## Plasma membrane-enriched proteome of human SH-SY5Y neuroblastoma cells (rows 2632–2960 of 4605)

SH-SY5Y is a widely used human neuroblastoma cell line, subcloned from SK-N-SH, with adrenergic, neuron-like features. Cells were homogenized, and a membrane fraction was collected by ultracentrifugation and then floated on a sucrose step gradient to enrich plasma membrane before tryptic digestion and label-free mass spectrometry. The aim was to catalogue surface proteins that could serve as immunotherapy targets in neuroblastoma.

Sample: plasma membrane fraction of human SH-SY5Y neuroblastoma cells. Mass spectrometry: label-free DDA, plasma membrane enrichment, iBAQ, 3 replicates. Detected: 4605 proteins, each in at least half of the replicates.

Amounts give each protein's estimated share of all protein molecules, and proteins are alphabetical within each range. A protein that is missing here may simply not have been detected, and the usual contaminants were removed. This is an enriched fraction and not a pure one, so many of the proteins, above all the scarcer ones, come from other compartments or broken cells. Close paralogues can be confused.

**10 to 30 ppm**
gene,description,annotated in
ABCB7,"Iron-sulfur clusters transporter ABCB7, mitochondrial",mitochondrion
ABCC5,ATP-binding cassette sub-family C member 5,basolateral cell membrane and Golgi
ABLIM1,Actin-binding LIM protein 1,cytoplasm and cytoskeleton
ACTR1B,Beta-centractin,cytoplasm and cytoskeleton
ADAM15,Disintegrin and metalloproteinase domain-containing protein 15,endomembrane system and cell junction
ADAMTS4,A disintegrin and metalloproteinase with thrombospondin motifs 4,secreted and extracellular space
ADPRS,ADP-ribosylhydrolase ARH3,nucleus and cytoplasm
AFDN,Afadin,cell junction and adherens junction
AGPAT4,1-acyl-sn-glycerol-3-phosphate acyltransferase delta,endoplasmic reticulum
AK1,Adenylate kinase isoenzyme 1,cytoplasm
ALG3,"Dol-P-Man:Man(5)GlcNAc(2)-PP-Dol alpha-1,3-mannosyltransferase",endoplasmic reticulum
ANKMY2,Ankyrin repeat and MYND domain-containing protein 2,cell projection and cilium
API5,Apoptosis inhibitor 5,nucleus and cytoplasm
APPL2,DCC-interacting protein 13-beta,early endosome membrane and nucleus
ARFGAP1,ADP-ribosylation factor GTPase-activating protein 1,cytoplasm and Golgi
ARHGEF1,Rho guanine nucleotide exchange factor 1,cytoplasm and membrane
ARPP19,cAMP-regulated phosphoprotein 19,cytoplasm
ARSA,Arylsulfatase A,endoplasmic reticulum and lysosome
ATP13A2,Polyamine-transporting ATPase 13A2,lysosome and late endosome membrane
ATP6V0D2,V-type proton ATPase subunit d 2,
B3GALT6,"Beta-1,3-galactosyltransferase 6",Golgi
B4GALT5,"Beta-1,4-galactosyltransferase 5",Golgi
BCCIP,BRCA2 and CDKN1A-interacting protein,nucleus and cytoplasm
BDH2,Dehydrogenase/reductase SDR family member 6,cytoplasm
BGN,Biglycan,secreted and extracellular space
BYSL,Bystin,cytoplasm and nucleus
CAB39,Calcium-binding protein 39,cytoplasm
CACNG4,Voltage-dependent calcium channel gamma-4 subunit,cell membrane
CACNG7,Voltage-dependent calcium channel gamma-7 subunit,cell membrane
CBARP,Voltage-dependent calcium channel beta subunit-associated regulatory protein,cytoplasmic vesicle and secretory vesicle
CCDC124,Coiled-coil domain-containing protein 124,cytoplasm and cytoskeleton
CCDC28B,Coiled-coil domain-containing protein 28B,cytoplasm and cytoskeleton
CD248,Endosialin,membrane
CELF1,CUGBP Elav-like family member 1,nucleus and cytoplasm
CEP170,Centrosomal protein of 170 kDa,cytoplasm and cytoskeleton
CEPT1,Choline/ethanolaminephosphotransferase 1,endoplasmic reticulum and nucleus
CERK,Ceramide kinase,cytoplasm and cell membrane
CHCHD6,MICOS complex subunit MIC25,mitochondrion
CHMP4A,Charged multivesicular body protein 4a,cytoplasmic vesicle membrane and late endosome membrane
CIAO1,Probable cytosolic iron-sulfur protein assembly protein CIAO1,cytoplasm
CIAPIN1,Anamorsin,cytoplasm and nucleus
CKMT1A,"Creatine kinase U-type, mitochondrial",mitochondrion
CLU,Clusterin,secreted and cytoplasm
CNOT2,CCR4-NOT transcription complex subunit 2,cytoplasm and nucleus
CORO1A,Coronin-1A,cytoplasm and cytoskeleton
CPSF3,Cleavage and polyadenylation specificity factor subunit 3,nucleus
CTDSPL,CTD small phosphatase-like protein,nucleus
DCHS1,Protocadherin-16,cell membrane
DCTN3,Dynactin subunit 3,cytoplasm and cytoskeleton
DCTN4,Dynactin subunit 4,cytoplasm and cytoskeleton
DNAJB6,DnaJ homolog subfamily B member 6,cytoplasm and perinuclear region
DNAJC8,DnaJ homolog subfamily C member 8,nucleus
DPY19L3,Protein C-mannosyl-transferase DPY19L3,endoplasmic reticulum
DPY19L4,Probable C-mannosyltransferase DPY19L4,membrane
EDF1,Endothelial differentiation-related factor 1,cytoplasm and nucleus
EFCAB14,EF-hand calcium-binding domain-containing protein 14,
EIF2AK3,Eukaryotic translation initiation factor 2-alpha kinase 3,endoplasmic reticulum
EIF2B5,Translation initiation factor eIF2B subunit epsilon,cytoplasm and cytosol
EIF4EBP2,Eukaryotic translation initiation factor 4E-binding protein 2,cytoplasm and nucleus
EMB,Embigin,cell membrane and synapse
ENOPH1,Enolase-phosphatase E1,cytoplasm and nucleus
ETFA,"Electron transfer flavoprotein subunit alpha, mitochondrial",mitochondrion
EXOC1,Exocyst complex component 1,midbody and midbody ring
EXOC5,Exocyst complex component 5,cytoplasm and midbody
EXOSC5,Exosome complex component RRP46,nucleus and nucleolus
EXT2,Exostosin-2,Golgi and endoplasmic reticulum
FAM120A,Constitutive coactivator of PPAR-gamma-like protein 1,cytoplasm and cell membrane
FAM219A,Protein FAM219A,
FAM32A,Protein FAM32A,nucleus
FAM3A,Protein FAM3A,secreted
FGFR1,Fibroblast growth factor receptor 1,cell membrane and nucleus
GAB2,GRB2-associated-binding protein 2,cytoplasm and cell membrane
GATD3,"Glutamine amidotransferase-like class 1 domain-containing protein 3, mitochondrial",mitochondrion
GBF1,Golgi-specific brefeldin A-resistance guanine nucleotide exchange factor 1,Golgi and endoplasmic reticulum
GHDC,GH3 domain-containing protein,endoplasmic reticulum and nucleus
GID8,Glucose-induced degradation protein 8 homolog,cytoplasm and nucleus
GK/GK3,Glycerol kinase,mitochondrion and nucleus
GMPS,GMP synthase [glutamine-hydrolyzing],cytoplasm and cytosol
GNPTG,N-acetylglucosamine-1-phosphotransferase subunit gamma,secreted and Golgi
GOLPH3,Golgi phosphoprotein 3,Golgi and mitochondrion
GOT2,"Aspartate aminotransferase, mitochondrial",mitochondrion and cell membrane
GPRC5B,G-protein coupled receptor family C group 5 member B,cell membrane and cytoplasmic vesicle membrane
GTF3C2,General transcription factor 3C polypeptide 2,nucleus
IARS2,"Isoleucine--tRNA ligase, mitochondrial",mitochondrion
IGSF1,Immunoglobulin superfamily member 1,membrane and secreted
ILK,Scaffold protein ILK,cell junction and focal adhesion
IMP3,U3 small nucleolar ribonucleoprotein protein IMP3,nucleus and nucleolus
IQGAP2,Ras GTPase-activating-like protein IQGAP2,
IQGAP3,Ras GTPase-activating-like protein IQGAP3,
JAK1,Tyrosine-protein kinase JAK1,endomembrane system
KCNH2,Voltage-gated inwardly rectifying potassium channel KCNH2,cell membrane
KIF26A,Kinesin-like protein KIF26A,cytoplasm and cytoskeleton
LARP1,La-related protein 1,cytoplasm and cytoplasmic granule
LIMS1,LIM and senescent cell antigen-like-containing domain protein 1,cell junction and focal adhesion
LRCH4,Leucine-rich repeat and calponin homology domain-containing protein 4,cell membrane
LRRC40,Leucine-rich repeat-containing protein 40,
LTA4H,Leukotriene A-4 hydrolase,cytoplasm
MAN2A1,Alpha-mannosidase 2,Golgi
MANBA,Beta-mannosidase,lysosome
MANEA,"Glycoprotein endo-alpha-1,2-mannosidase",Golgi
MAP2K6,Dual specificity mitogen-activated protein kinase kinase 6,nucleus and cytoplasm
MARK3,MAP/microtubule affinity-regulating kinase 3,cell membrane and cell projection
MBD3,Methyl-CpG-binding domain protein 3,nucleus and chromosome
MBOAT2,Membrane-bound glycerophospholipid O-acyltransferase 2,endoplasmic reticulum
MCM7,DNA replication licensing factor MCM7,nucleus and chromosome
MEGF9,Multiple epidermal growth factor-like domains protein 9,membrane
MMS19,MMS19 nucleotide excision repair protein homolog,nucleus and cytoplasm
MON1B,Vacuolar fusion protein MON1 homolog B,
MRPL10,Large ribosomal subunit protein uL10m,mitochondrion
MRPL28,Large ribosomal subunit protein bL28m,mitochondrion
MRPL43,Large ribosomal subunit protein mL43,mitochondrion
MTARC2,Mitochondrial amidoxime reducing component 2,mitochondrion and peroxisome
MTFP1,Mitochondrial fission process protein 1,mitochondrion
MTFR1L,Mitochondrial fission regulator 1-like,mitochondrion
MVB12B,Multivesicular body subunit 12B,endosome and late endosome membrane
MZT2B/MZT2A,Mitotic-spindle organizing protein 2B,cytoplasm and cytoskeleton
NAGPA,N-acetylglucosamine-1-phosphodiester alpha-N-acetylglucosaminidase,Golgi
NDUFAF1,"Complex I intermediate-associated protein 30, mitochondrial",mitochondrion
NECAP2,Adaptin ear-binding coat-associated protein 2,cytoplasmic vesicle and clathrin-coated vesicle membrane
NF1,Neurofibromin,nucleus and nucleolus
NMT1,Glycylpeptide N-tetradecanoyltransferase 1,cytoplasm and cytosol
NPLOC4,Nuclear protein localization protein 4 homolog,cytoplasm and cytosol
NRBP1,Nuclear receptor-binding protein,cytoplasm and cell cortex
NRM,Nurim,nucleus
NUBP2,Cytosolic Fe-S cluster assembly factor NUBP2,nucleus and cytoplasm
NUP133,Nuclear pore complex protein Nup133,nucleus and nuclear pore complex
P3H4,Endoplasmic reticulum protein SC65,endoplasmic reticulum
PABPC4,Polyadenylate-binding protein 4,cytoplasm
PACSIN3,Protein kinase C and casein kinase substrate in neurons protein 3,cytoplasm and cell membrane
PAIP1,Polyadenylate-binding protein-interacting protein 1,cytoplasm
PARD3,Partitioning defective 3 homolog,cytoplasm and endomembrane system
PARL,"Presenilin-associated rhomboid-like protein, mitochondrial",mitochondrion and nucleus
PBDC1,Protein PBDC1,
PCDHB3,Protocadherin beta-3,cell membrane
PDIA5,Protein disulfide-isomerase A5,endoplasmic reticulum
PELP1,"Proline-, glutamic acid- and leucine-rich protein 1",nucleus and nucleolus
PGAP1,GPI inositol-deacylase,endoplasmic reticulum
PGS1,"CDP-diacylglycerol--glycerol-3-phosphate 3-phosphatidyltransferase, mitochondrial",mitochondrion
PHOX2A,Paired mesoderm homeobox protein 2A,nucleus
PICALM,Phosphatidylinositol-binding clathrin assembly protein,cell membrane and membrane
PIGA,Phosphatidylinositol N-acetylglucosaminyltransferase subunit A,endoplasmic reticulum
PIK3IP1,Phosphoinositide-3-kinase-interacting protein 1,cell membrane
PIP4K2B,Phosphatidylinositol 5-phosphate 4-kinase type-2 beta,endoplasmic reticulum and cell membrane
PLPBP,Pyridoxal phosphate homeostasis protein,
PLPP6,Polyisoprenoid diphosphate/phosphate phosphohydrolase PLPP6,endoplasmic reticulum and nucleus
PNPLA6,Patatin-like phospholipase domain-containing protein 6,endoplasmic reticulum
POLR2C,DNA-directed RNA polymerase II subunit RPB3,nucleus
POLR2I,DNA-directed RNA polymerase II subunit RPB9,nucleus and nucleolus
PPAT,Amidophosphoribosyltransferase,
PPM1A,Protein phosphatase 1A,nucleus and cytoplasm
PPP2R1B,Serine/threonine-protein phosphatase 2A 65 kDa regulatory subunit A beta isoform,
PPP2R5C,Serine/threonine-protein phosphatase 2A 56 kDa regulatory subunit gamma isoform,nucleus and chromosome
PPP5C,Serine/threonine-protein phosphatase 5,nucleus and cytoplasm
PRKAR2B,cAMP-dependent protein kinase type II-beta regulatory subunit,cytoplasm and cell membrane
PRPF31,U4/U6 small nuclear ribonucleoprotein Prp31,nucleus and cajal body
PRPSAP2,Phosphoribosyl pyrophosphate synthase-associated protein 2,
PRUNE1,Exopolyphosphatase PRUNE1,cytoplasm and nucleus
PSMD9,26S proteasome non-ATPase regulatory subunit 9,
PUF60,Poly(U)-binding-splicing factor PUF60,nucleus
PUM3,Pumilio homolog 3,nucleus and nucleolus
PYCR2,Pyrroline-5-carboxylate reductase 2,cytoplasm and mitochondrion
QPCTL,Glutaminyl-peptide cyclotransferase-like protein,Golgi
RAB11FIP1,Rab11 family-interacting protein 1,recycling endosome and cytoplasmic vesicle
RAB24,Ras-related protein Rab-24,cytoplasm and cytosol
RAB43,Ras-related protein Rab-43,cytoplasmic vesicle and phagosome
RAB4B,Ras-related protein Rab-4B,cell membrane and early endosome membrane
RAVER1,Ribonucleoprotein PTB-binding 1,nucleus and cytoplasm
RMC1,Regulator of MON1-CCZ1 complex,lysosome and late endosome membrane
RNASEH2C,Ribonuclease H2 subunit C,nucleus
RNF13,E3 ubiquitin-protein ligase RNF13,endoplasmic reticulum and late endosome membrane
RNMT,mRNA cap guanine-N(7) methyltransferase,nucleus
RNPEP,Aminopeptidase B,secreted
ROBO1,Roundabout homolog 1,cell membrane and cell projection
RPF2,Ribosome production factor 2 homolog,nucleus and nucleolus
RRP1,Ribosomal RNA processing protein 1 homolog A,nucleus and nucleolus
RRP12,RRP12-like protein,nucleus and nucleolus
RRP1B,Ribosomal RNA processing protein 1 homolog B,nucleus and nucleolus
RTTN,Rotatin,cytoplasm and cytoskeleton
SART1,U4/U6.U5 tri-snRNP-associated protein 1,nucleus
SCYL2,SCY1-like protein 2,cytoplasmic vesicle and clathrin-coated vesicle
SEC11C,Signal peptidase complex catalytic subunit SEC11C,endoplasmic reticulum
SEC23IP,SEC23-interacting protein,cytoplasmic vesicle and copii-coated vesicle membrane
SEC24B,Protein transport protein Sec24B,cytoplasmic vesicle and copii-coated vesicle membrane
SEH1L,Nucleoporin SEH1,chromosome and centromere
SF3B4,Splicing factor 3B subunit 4,nucleus
SH3BP4,SH3 domain-binding protein 4,membrane and clathrin-coated pit
SHISA4,Protein shisa-4,membrane
SLC18B1,MFS-type transporter SLC18B1,cytoplasmic vesicle and secretory vesicle membrane
SLC26A6,Solute carrier family 26 member 6,cell membrane and apical cell membrane
SLC29A4,Equilibrative nucleoside transporter 4,cell membrane and apical cell membrane
SLC35B1,Solute carrier family 35 member B1,endoplasmic reticulum
SLC44A2,Choline transporter-like protein 2,cell membrane and mitochondrion
SLC6A8,Sodium- and chloride-dependent creatine transporter 1,cell membrane and apical cell membrane
SLCO4A1,Solute carrier organic anion transporter family member 4A1,cell membrane
SMAP,Small acidic protein,
SMARCC2,SWI/SNF complex subunit SMARCC2,nucleus
SMNDC1,Survival of motor neuron-related-splicing factor 30,nucleus and cajal body
SNF8,Vacuolar-sorting protein SNF8,cytoplasm and endosome membrane
SNRPA,U1 small nuclear ribonucleoprotein A,nucleus
SNX7,Sorting nexin-7,early endosome membrane
SPAG9,C-Jun-amino-terminal kinase-interacting protein 4,cytoplasm and perinuclear region
SPARC,SPARC,secreted and extracellular space
ST7,Suppressor of tumorigenicity 7 protein,membrane
STIM2,Stromal interaction molecule 2,endoplasmic reticulum
SYNE2,Nesprin-2,nucleus and sarcoplasmic reticulum membrane
TAOK1,Serine/threonine-protein kinase TAO1,cytoplasm
TAX1BP1,Tax1-binding protein 1,cytoplasm and mitochondrion
TBCD,Tubulin-specific chaperone D,cell junction and tight junction
TBL1XR1,F-box-like/WD repeat-containing protein TBL1XR1,nucleus
TBRG4,FAST kinase domain-containing protein 4,mitochondrion
TM7SF2,Delta(14)-sterol reductase TM7SF2,microsome membrane and endoplasmic reticulum
TMEM126B,"Complex I assembly factor TMEM126B, mitochondrial",mitochondrion
TMEM132A,Transmembrane protein 132A,Golgi and endoplasmic reticulum
TMEM147,BOS complex subunit TMEM147,endoplasmic reticulum and nucleus
TMEM164,Transmembrane protein 164,membrane
TMEM209,Transmembrane protein 209,membrane and nucleus
TMEM214,Transmembrane protein 214,endoplasmic reticulum
TMEM245,Transmembrane protein 245,membrane
TMEM87B,Transmembrane protein 87B,Golgi
TMOD3,Tropomodulin-3,cytoplasm and cytoskeleton
TNPO2,Transportin-2,cytoplasm and nucleus
TOM1,Target of Myb1 membrane trafficking protein,cytoplasm and endosome membrane
TOR2A,Torsin-2A,endoplasmic reticulum
TRABD,TraB domain-containing protein,
TRAPPC1,Trafficking protein particle complex subunit 1,Golgi and endoplasmic reticulum
TRAPPC2B/TRAPPC2,Trafficking protein particle complex subunit 2B,nucleus and cytoplasm
TRAPPC3,Trafficking protein particle complex subunit 3,Golgi and endoplasmic reticulum
TRIO,Triple functional domain protein,cytoplasm and cell projection
TSEN15,tRNA-splicing endonuclease subunit Sen15,nucleus and nucleolus
TTC4,Tetratricopeptide repeat protein 4,nucleus and nucleoplasm
TTC7B,Tetratricopeptide repeat protein 7B,cytoplasm and cytosol
TUBB4A,Tubulin beta-4A chain,cytoplasm and cytoskeleton
TUBGCP2,Gamma-tubulin complex component 2,cytoplasm and cytoskeleton
UBE2C,Ubiquitin-conjugating enzyme E2 C,
UBE2H,Ubiquitin-conjugating enzyme E2 H,
UBE2Q1,Ubiquitin-conjugating enzyme E2 Q1,nucleus and cell projection
UBIAD1,UbiA prenyltransferase domain-containing protein 1,endoplasmic reticulum and Golgi
UCK2,Uridine-cytidine kinase 2,
UGDH,UDP-glucose 6-dehydrogenase,
UQCC4,Ubiquinol-cytochrome c reductase complex assembly factor 4,mitochondrion
USE1,Vesicle transport protein USE1,endoplasmic reticulum
USP39,Ubiquitin carboxyl-terminal hydrolase 39,nucleus
USP46,Ubiquitin carboxyl-terminal hydrolase 46,cytoplasm
VPS18,Vacuolar protein sorting-associated protein 18 homolog,late endosome membrane and lysosome
XK,Endoplasmic reticulum membrane adapter protein XK,endoplasmic reticulum
XPO7,Exportin-7,cytoplasm and nucleus

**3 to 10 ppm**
symbol,protein name,annotated in
ADAM17,Disintegrin and metalloproteinase domain-containing protein 17,cell membrane
ADCYAP1R1,Pituitary adenylate cyclase-activating polypeptide type I receptor,cell membrane
ARHGAP17,Rho GTPase-activating protein 17,membrane and cytoplasm
ARL6IP4,ADP-ribosylation factor-like protein 6-interacting protein 4,nucleus and nucleolus
ARPC5,Actin-related protein 2/3 complex subunit 5,cytoplasm and cytoskeleton
ARPC5L,Actin-related protein 2/3 complex subunit 5-like protein,cytoplasm and cytoskeleton
CALHM2,Calcium homeostasis modulator protein 2,cell membrane
CARS1,"Cysteine--tRNA ligase, cytoplasmic",cytoplasm
CHMP2B,Charged multivesicular body protein 2b,cytoplasm and cytosol
CHPF2,Chondroitin sulfate glucuronyltransferase,Golgi
CMTR1,Cap-specific mRNA (nucleoside-2'-O-)-methyltransferase 1,nucleus
CNOT7,CCR4-NOT transcription complex subunit 7,nucleus and cytoplasm
COA4,"Cytochrome c oxidase assembly factor 4 homolog, mitochondrial",mitochondrion
COX11,"Cytochrome c oxidase assembly protein COX11, mitochondrial",mitochondrion
CRK,Adapter molecule crk,cytoplasm and cell membrane
CSNK2A2,Casein kinase II subunit alpha',nucleus and cytoplasm
DDC,Aromatic-L-amino-acid decarboxylase,
DHRS7B,Dehydrogenase/reductase SDR family member 7B,endoplasmic reticulum
DTNB,Dystrobrevin beta,cytoplasm and postsynaptic density
ELP1,Elongator complex protein 1,cytoplasm and nucleus
ETFB,Electron transfer flavoprotein subunit beta,mitochondrion
EXOSC3,Exosome complex component RRP40,cytoplasm and nucleus
FAF1,FAS-associated factor 1,nucleus
GIT2,ARF GTPase-activating protein GIT2,
GLTP,Glycolipid transfer protein,cytoplasm
GPM6A,Neuronal membrane glycoprotein M6-a,cell membrane and cell projection
GSK3A,Glycogen synthase kinase-3 alpha,
GTF3C4,General transcription factor 3C polypeptide 4,nucleus
HAGH,"Hydroxyacylglutathione hydrolase, mitochondrial",mitochondrion and cytoplasm
IFNGR1,Interferon gamma receptor 1,cell membrane
IMPA1,Inositol monophosphatase 1,cytoplasm
LPCAT3,Lysophospholipid acyltransferase 5,endoplasmic reticulum
LRCH3,DISP complex protein LRCH3,cytoplasm
MACF1,"Microtubule-actin cross-linking factor 1, isoforms 1/2/3/4/5",cytoplasm and cytoskeleton
MAP2K1,Dual specificity mitogen-activated protein kinase kinase 1,cytoplasm and cytoskeleton
MAP7D1,MAP7 domain-containing protein 1,cytoplasm and cytoskeleton
MCM2,DNA replication licensing factor MCM2,nucleus and chromosome
MFSD6,Major facilitator superfamily domain-containing protein 6,membrane
MICAL1,[F-actin]-monooxygenase MICAL1,cytoplasm and cytoskeleton
MYO19,Unconventional myosin-XIX,mitochondrion and cytoplasm
NAA50,N-alpha-acetyltransferase 50,cytoplasm and nucleus
NAXE,NAD(P)H-hydrate epimerase,mitochondrion and secreted
NCAPH,Condensin complex subunit 2,nucleus and cytoplasm
NDFIP2,NEDD4 family-interacting protein 2,endosome membrane and Golgi
NDUFV3,"NADH dehydrogenase [ubiquinone] flavoprotein 3, mitochondrial",mitochondrion
NEBL,Nebulette,cytoplasm
NEK9,Serine/threonine-protein kinase Nek9,cytoplasm and nucleus
NES,Nestin,
NOL9,Polynucleotide 5'-hydroxyl-kinase NOL9,nucleus and nucleolus
NT5C3A,Cytosolic 5'-nucleotidase 3A,cytoplasm and endoplasmic reticulum
NUP58,Nucleoporin p58/p45,nucleus and nuclear pore complex
PALS1,Protein PALS1,Golgi and cell membrane
PDS5B,Sister chromatid cohesion protein PDS5 homolog B,nucleus
PIP4K2C,Phosphatidylinositol 5-phosphate 4-kinase type-2 gamma,endoplasmic reticulum and cytoplasm
PLCB1,"1-phosphatidylinositol 4,5-bisphosphate phosphodiesterase beta-1",nucleus and cytoplasm
PLCG1,"1-phosphatidylinositol 4,5-bisphosphate phosphodiesterase gamma-1",cell projection and lamellipodium
POLD1,DNA polymerase delta catalytic subunit,nucleus
PPA2,"Inorganic pyrophosphatase 2, mitochondrial",mitochondrion
PPP1R12A,Protein phosphatase 1 regulatory subunit 12A,cytoplasm and cytoskeleton
PWP1,Periodic tryptophan protein 1 homolog,nucleus and nucleolus
RAD21,Double-strand-break repair protein rad21 homolog,nucleus and chromosome
RAP1GDS1,Rap1 GTPase-GDP dissociation stimulator 1,cytoplasm and cytosol
RHOQ,Rho-related GTP-binding protein RhoQ,cytoplasm and cell membrane
SEC31A,Protein transport protein Sec31A,cytoplasm and cytoplasmic vesicle
SGPP1,Sphingosine-1-phosphate phosphatase 1,endoplasmic reticulum and cell membrane
SH3GLB1,Endophilin-B1,cytoplasm and Golgi
SLC29A2,Equilibrative nucleoside transporter 2,apical cell membrane and basolateral cell membrane
SLC35E3,Solute carrier family 35 member E3,membrane
SLC6A6,Sodium- and chloride-dependent taurine transporter,cell membrane
SMARCA4,SWI/SNF-related matrix-associated actin-dependent regulator of chromatin subfamily A member 4,nucleus
SMPD4,Sphingomyelin phosphodiesterase 4,endoplasmic reticulum and Golgi
SNX11,Sorting nexin-11,cell membrane and endosome
SRRM1,Serine/arginine repetitive matrix protein 1,nucleus
TACO1,Translational activator of cytochrome c oxidase 1,mitochondrion
TAMM41,"Phosphatidate cytidylyltransferase, mitochondrial",mitochondrion
TMA16,Translation machinery-associated protein 16,nucleus
TMEM169,Transmembrane protein 169,membrane
TMEM259,Membralin,endoplasmic reticulum
TRAF4,TNF receptor-associated factor 4,cytoplasm and nucleus
TWF1,Twinfilin-1,cytoplasm and cytoskeleton
UBE2T,Ubiquitin-conjugating enzyme E2 T,nucleus
UBR4,E3 ubiquitin-protein ligase UBR4,cytoplasm and cytoskeleton
ZNF326,DBIRD complex subunit ZNF326,nucleus